== nuo-21 (NADH-ubiquinone oxidoreductase 21 kDa subunit, mitochondrial), Neurospora crassa ==

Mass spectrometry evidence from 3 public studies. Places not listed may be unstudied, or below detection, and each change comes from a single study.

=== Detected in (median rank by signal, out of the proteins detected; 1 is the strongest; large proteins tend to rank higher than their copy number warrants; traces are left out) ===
- conidia	no. 800 of 3600 (1 study)
- mycelium	no. 810 of 3600 (1 study)
- cultured cells	no. 1000 of 3200 (2 studies, 920 to 1200)